== CASTOR2 Cytosolic arginine sensor for mTORC1 subunit 2, Homo sapiens ==

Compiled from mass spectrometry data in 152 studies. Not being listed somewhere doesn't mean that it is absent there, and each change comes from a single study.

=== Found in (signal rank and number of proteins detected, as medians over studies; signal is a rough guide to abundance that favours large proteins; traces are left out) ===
  iPSC-derived dopaminergic neurons; rank 2800 of 8800 (1 study)
  trophectoderm-like cells; rank 3000 of 8600 (1 study)
  frontal cortex; rank 2300 of 5300 (2 studies, 2000 to 2700)
  LNCaP cells; rank 3100 of 8800 (1 study)
  NCI-H660 cells; rank 3200 of 9500 (1 study)
  parietal cortex; rank 2000 of 3700 (1 study)
  hippocampal graft (Homo sapiens with Mus musculus); rank 2900 of 7600 (1 study)
  temporal lobe; rank 2100 of 3800 (1 study)
  iPSC-derived neurons; rank 2900 of 6900 (3 studies, 1800 to 4200)
  blastocyst; rank 2700 of 5800 (1 study)
  medulla oblongata; rank 1900 of 2900 (1 study)
  A549 cells (Homo sapiens with Influenza B virus); rank 2800 of 5300 (1 study)
  dentate gyrus; rank 2700 of 4900 (1 study)
  BxPC-3 cells; rank 2200 of 3400 (2 studies, 2200 to 2300)
  neurons; rank 2900 of 5800 (1 study)
  cerebellum; rank 2400 of 3900 (1 study)
  temporal cortex; rank 2900 of 5300 (1 study)
  low-grade serous ovarian cancer cells; rank 2300 of 3400 (1 study)
  skeletal muscle; rank 2500 of 3900 (2 studies, 2100 to 2900)
  double-positive cells; rank 3100 of 5800 (1 study)
  cerebral organoids; rank 3600 of 7500 (3 studies, 3500 to 4900)
  premotor cortex; rank 2500 of 3700 (1 study)
  embryoid bodies; rank 2800 of 4700 (1 study)
  A549-hACE2 cells; rank 3400 of 6700 (1 study)
  white matter; rank 3500 of 6900 (1 study)
  A549-hACE2 cells (Homo sapiens with Severe acute respiratory syndrome coronavirus 2); rank 3400 of 6700 (1 study)
  embryonic stem cells; rank 3900 of 8400 (2 studies, 3800 to 4000)
  brain; rank 3300 of 5700 (2 studies, 3100 to 3500)
  prostate cancer cells; rank 4300 of 9600 (1 study)
  iPSC-derived neuronal cells; rank 3800 of 7600 (1 study)
  COR-L24 cells; rank 4100 of 8500 (1 study)
  cortical organoids; rank 3100 of 4900 (3 studies, 2900 to 3600)
  cerebral cortex; rank 3400 of 5600 (3 studies, 3300 to 3600)
  lentoid bodies; rank 4200 of 8700 (1 study)
  Flp-In 293 cells; rank 3900 of 7700 (1 study)
  U2OS cells; rank 4100 of 8000 (4 studies, 3000 to 6000)
  Huh7 cells; rank 4500 of 9800 (3 studies, 4100 to 7000)
  SH-SY5Y cells; rank 4100 of 8100 (8 studies, middle half 3500 to 5200)
  A549 cells; rank 4000 of 7500 (12 studies, middle half 3700 to 4900)
  iPSC-derived cardiomyocytes; rank 4300 of 8600 (2 studies, 2700 to 6000)
  induced pluripotent stem cells; rank 4200 of 7900 (8 studies, middle half 3700 to 4900)
  OV81.2 cells; rank 4000 of 7200 (1 study)
  Merkel cell carcinoma xenograft tumor (Homo sapiens with Mus musculus); rank 4900 of 11000 (1 study)
  SW480 cells; rank 4500 of 8800 (2 studies, 4300 to 4700)
  PC-3 cells; rank 4600 of 9000 (1 study)
  skin organoid epidermis; rank 4100 of 7100 (1 study)
  induced neurons; rank 4500 of 8700 (2 studies, 4400 to 4700)
  Jurkat cells; rank 4400 of 8000 (4 studies, 4200 to 5000)
  iPSC-derived endothelial cells; rank 4100 of 6700 (1 study)
  22Rv1 cells; rank 4200 of 7000 (2 studies, 4100 to 4400)
  A549 cells (Homo sapiens with Simian adenovirus Y25 with Severe acute respiratory syndrome coronavirus 2); rank 4100 of 6400 (1 study)
  K562 cells; rank 4200 of 6900 (3 studies, 3500 to 5000)
  neural progenitor cells; rank 4200 of 6500 (2 studies, 4000 to 4400)
  A549 cells (Homo sapiens with Human adenovirus C serotype 5); rank 3900 of 5600 (1 study)
  HUVEC; rank 4600 of 7700 (2 studies, 4100 to 5000)
  A549-ACE2 cells; rank 4000 of 5700 (1 study)
  HEK293T cells; rank 4600 of 7700 (10 studies, middle half 3200 to 4900)
  A549 cells (Homo sapiens with Influenza A virus); rank 5000 of 8600 (3 studies, 2900 to 5600)
  cardiac organoids; rank 4400 of 6600 (1 study)
  HEK293 Flp-In cells; rank 5000 of 8400 (1 study)
  PANC-1 cells; rank 5000 of 8500 (2 studies, 4400 to 5600)
  MCF7 cells; rank 4600 of 7100 (2 studies, 3900 to 5300)
  HEK293 cells; rank 5300 of 9200 (3 studies, 4700 to 7000)
  medulloblastoma; rank 4700 of 7200 (1 study)
  GP2d cells; rank 4300 of 6200 (1 study)
  organotypic epidermis; rank 4500 of 6700 (1 study)
  DLD-1 cells; rank 5400 of 9300 (2 studies)
  VCaP cells; rank 4700 of 7100 (1 study)
  Caco-2 cells; rank 4800 of 7100 (2 studies, 4500 to 5000)
  prefrontal cortex; rank 5200 of 8500 (1 study)
  TT cells; rank 5100 of 8100 (1 study)
  iPSC-derived neural cells; rank 5200 of 8300 (1 study)
  MIA PaCa-2 cells; rank 4800 of 7000 (1 study)
  Ewing sarcoma cells; rank 5000 of 7300 (1 study)
  retinal pigment epithelium; rank 5000 of 7100 (1 study)
  Caco-2 cells (Homo sapiens with Severe acute respiratory syndrome coronavirus 2); rank 5200 of 7400 (1 study)
  T-REx-293 cells; rank 5700 of 8900 (1 study)
  HepG2 cells; rank 5500 of 8400 (4 studies, 2400 to 5700)
  MAST109 cells; rank 5700 of 8700 (1 study)
  Huh7 cells (Homo sapiens with Severe acute respiratory syndrome coronavirus 2); rank 5300 of 7600 (1 study)
  A375 cells; rank 5900 of 9000 (1 study)
  HAP1 cells; rank 5800 of 8600 (3 studies, 4600 to 6100)
  HCT116 cells; rank 6000 of 9000 (1 study)
  Mast97 cells; rank 6000 of 8700 (1 study)

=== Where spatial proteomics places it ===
  cytosol; HEK293 cells, iNeurons, CFBE41o- cells

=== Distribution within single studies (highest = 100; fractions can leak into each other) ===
  SUM185PE cells 100, HCC2157 cells 61, MDA-MB-468 cells 51, BT-549 cells 49, down to HCC1937 cells 43
  PEER cells 100, COG-LL-332h cells 73, DND-41 cells 73, KARPAS-45 cells 68, down to COG-LL-356h cells 20
  COR-L24 cells 100, TT cells 51, KYSE-270 cells 3
  PLC/PRF/5 cells 100, Hep3B cells 95, SNU-182 cells 78, HuH-6 cells 76, down to HLE cells 17
  PLC/PRF/5 cells 100, Hep3B cells 94, SNU-182 cells 78, Huh-6 cells 76, down to HLE cells 17
  NOMO-1 cells 100, MOLM-16 cells 43, K562 cells 37

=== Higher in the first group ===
  human 22Rv1 prostate cancer cells vs human RWPE-1 benign prostate epithelial cells | 22Rv1 prostate cancer cells vs benign RWPE-1 cells, both in MEM | 2x (n=3)
  human A549 lung adenocarcinoma cells | dexamethasone (1 µM, 48 h) vs untreated | 1.8x (n=4)
  human Calu-3 cells | SARS-CoV-2 infection (24 h) vs mock | 1.3x (n=3)
  human CHLA-10 Ewing sarcoma cells with doxycycline-inducible EWSR1-FLI1 shRNA | doxycycline-induced EWSR1-FLI1 knockdown vs untreated | 1.6x (n=3)
  10-week cortical organoids differentiated from human induced pluripotent stem cells vs human induced pluripotent stem cells (UCLiOO017-A-1 line) | cortical organoids (IDMA medium) vs undifferentiated iPSCs | 2.3x (n=3)
  cultured human cells | covalent PIN1 inhibitor CL74 vs DMSO | 1.4x (n=2)
  human neural stem cells differentiated in culture for 14 days vs human neural stem cells in culture | 14 days of differentiation (PBS) vs undifferentiated | 1.8x (n=3)
  adipocytes differentiated in culture from stromal vascular fraction cells of human subcutaneous adipose tissue | rosiglitazone vs solvent control | 1.5x (n=7)
  human EW-7 Ewing sarcoma cells with doxycycline-inducible EWSR1-FLI1 shRNA | doxycycline-induced EWSR1-FLI1 knockdown vs untreated | 2.1x (n=3)
  proliferative early-passage human IMR90 lung fibroblasts | serum starvation (0.01% FBS, 1 day) vs complete medium | 1.5x (n=3)
  human hiPSC-derived Ngn2-induced neurons vs human hiPSCs | Ngn2-induced neurons (18 days) vs hiPSCs | 2.4x (n=2)
  H9 human embryonic stem cells differentiating into induced neurons by NGN2 induction | day 2 vs day 0 of neuronal differentiation | 1.3x (n=2)
  human induced pluripotent stem cells differentiated into keratinocytes in culture | day 17 of differentiation vs day 0 | 1.9x (n=5)
  human KOLF2.1J iPSCs differentiated into neurons in culture | day 21 of neuronal differentiation vs undifferentiated iPSCs | 1.8x (n=5)
  human LUHMES cells differentiated towards neurons in culture | day 15 of differentiation vs day 0, wild type | 2x (n=3)
  human MCF7 breast cancer cells | long-term estrogen-deprived (LTED) cells in their own estrogen-free medium vs parental cells in normal medium | 1.8x (n=3)
  human MCF7 breast cancer cells | long-term estrogen deprivation vs parental regular medium | 1.7x (n=3)
  human PANC-1 pancreatic cancer cells | RMC-7977 (24 h) vs DMSO | 1.8x (n=3)
  human U937 promonocytic cells | prostratin vs untreated | 1.5x (n=3)
  human VCaP prostate cancer cells after 2 days in hormone-deprived medium | 1 nM R1881 for 28 h vs DMSO | 1.5x (n=3)
  tissue-engineered human veins | reconditioning with whole blood vs decellularized | 1.4x (n=15)

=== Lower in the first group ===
  human A549 lung epithelial cells carrying an ISG15-promoter Renilla reporter (AIR cells) | IFN-beta deltaS13 10x vs mock | 1.9x (n=3)
  human BxPC-3 pancreatic ductal adenocarcinoma cells | RS-35d (20 µM, 24 h) vs DMSO vehicle | quantified only in Control (n=3)
  human Calu-3 lung adenocarcinoma cells | ancestral SARS-CoV-2 (7 days) vs UV-inactivated ancestral virus | 1.4x (n=3)
  human Calu-3 lung adenocarcinoma cells | ancestral SARS-CoV-2 (7 days) vs not infected | 1.3x (n=3)
  human Calu-3 lung adenocarcinoma cells | alpha variant SARS-CoV-2 (7 days) vs not infected | 1.4x (n=3)
  cultured human cells (FamC set) | Torin vs DMSO | 1.3x (n=4)
  human gingival fibroblasts cultured in vitro | HSV-1 infection 36 h vs 0 h | 1.6x (n=3)
  human gingival fibroblasts cultured in vitro | HSV-1 infection 72 h vs 0 h | 2x (n=3)
  human HEK293 wild-type cells | hypoxia (1% O2, 1 week) vs normoxia (21% O2) | 1.8x (n=3)
  human HEK cells with inducible His-tagged SPG7 | doxycycline-induced SPG7 E409Q vs uninduced (DMSO) | 1.6x (n=5)
  human HepG2 hepatoma cells | diclofenac vs DMSO vehicle | 1.7x (n=3)
  human induced pluripotent stem cells differentiated into keratinocytes in culture | passage 0 vs day 17 of differentiation | 4x (n=5)
  human NGN3-inducible iPSC-derived neurons (NGN3m line) differentiated in culture | day 5 vs day 3 of doxycycline-induced NGN3 differentiation | 1.6x (n=3)
  human Ff-I01 iPSCs differentiated into hepatocyte-like cells in 2D culture | day 7 of differentiation vs day 0 iPSCs | 1.9x (n=3)
  human Ff-I01 iPSCs differentiated into hepatocyte-like cells in 2D culture | day 9 of differentiation vs day 0 iPSCs | 1.6x (n=3)
  human Ff-I01 iPSCs differentiated into hepatocyte-like cells in 2D culture | day 11 of differentiation vs day 0 iPSCs | 2.3x (n=3)
  human Ff-I01 iPSCs differentiated into hepatocyte-like cells in 2D culture | day 13 of differentiation vs day 0 iPSCs | 3.2x (n=3); this study has 2 more such comparisons
  human LNCaP cells | compound T (48 h) vs DMSO | 1.7x (n=3)
  human MDA-MB-231 triple-negative breast cancer cells | TR-57 (150 nM, 48 h) vs DMSO vehicle | 2.2x (n=11)
  human NCI-H660 cells | compound T (48 h) vs DMSO | 2.1x (n=3)
  human pancreatic ductal adenocarcinoma cells | sotorasib plus JWJ-01-306 vs sotorasib alone (5 days) | 1.5x (n=3)
  human PC3 cells | compound T (48 h) vs DMSO | 1.8x (n=3)
  human U251 glioblastoma cells under continuous temozolomide treatment | temozolomide for 6 days vs untreated | 1.9x (n=5)
  human U251 glioblastoma cells under continuous temozolomide treatment | temozolomide for 21 days vs untreated | 1.6x (n=5)

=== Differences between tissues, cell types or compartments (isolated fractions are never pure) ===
  extracellular vesicles isolated by density gradient from postmortem brain tissue of individuals with Alzheimer's disease | density fraction 4 (endo-lysosomal-enriched EVs) vs fraction 1 (plasma membrane-enriched EVs) | 2.1x lower (n=8)
  Homo sapiens CD4+ T cells | nucleus vs cytosol, resting cells | 2.9x lower (n=3)
  Homo sapiens CD4+ T cells | membrane/organelle fraction vs cytosol, resting cells | 3.6x lower (n=3)
  Homo sapiens | hSYN1::dTomato+ neurons vs SOX2::EGFP+ progenitors at day 40 | 1.7x higher (n=3)